**FA 24:3**

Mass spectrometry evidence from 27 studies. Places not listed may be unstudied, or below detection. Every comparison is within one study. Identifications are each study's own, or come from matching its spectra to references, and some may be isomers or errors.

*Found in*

blood plasma (Homo sapiens) [5 studies]
blood serum (Homo sapiens) [2 studies]
Huh-7 Lok cells (Homo sapiens) [2 studies]
retina (Mus musculus) [2 studies]
sciatic nerve (Mus musculus) [2 studies]
blood plasma (Mus musculus) [2 studies]
liver (Mus musculus) [2 studies]
eggs (Aedes albopictus) [1 study]
white adipose tissue (Homo sapiens) [1 study]
Huh7 cells (Homo sapiens) [1 study]
GSC 8-11 cells (Homo sapiens) [1 study]
pancreatic cyst fluid (Homo sapiens) [1 study]
skeletal muscle (Homo sapiens) [1 study]
muscle (Homo sapiens) [1 study]
umbilical cord blood plasma (Homo sapiens) [1 study]
cord blood plasma (Homo sapiens) [1 study]
A549 cells (Homo sapiens) [1 study]
A549 cells (Homo sapiens with Rickettsia parkeri) [1 study]
adrenal gland (Mus musculus) [1 study]
brown adipose tissue (Mus musculus) [1 study]
kidney (Mus musculus) [1 study]
dorsal root ganglion (Mus musculus) [1 study]
skeletal muscle (Mus musculus) [1 study]
epididymal adipose tissue (Mus musculus) [1 study]
feces (Mus musculus) [1 study]
extensor digitorum longus muscle (Mus musculus) [1 study]
soleus muscle (Mus musculus) [1 study]
blood serum (Mus musculus) [1 study]
distal colon (Rattus norvegicus) [1 study]
colon (Rattus norvegicus) [1 study]
intestinal neoplasm (Rattus norvegicus) [1 study]

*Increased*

AOM vs control [colon of rats]: 2.4× (n=3)

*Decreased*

phenylhydrazine vs mock, both on fatty acid deficient diet for 4 weeks [blood plasma of adult C57BL/6 mice fed a fatty acid deficient (non-fat) diet for 4 weeks]: 1.7× (n=8)
fish oil vs control [colon of rats]: 2.3× (n=3)
fish oil vs no fish oil, both with AOM [colon of rats]: 2.8× (n=3)
fish oil vs no fish oil, with tumor [distal colon of rats]: 2.2× (n=3)

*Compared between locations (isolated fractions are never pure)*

cord blood vs first trimester maternal plasma [Homo sapiens]: 6.5× higher (n=44)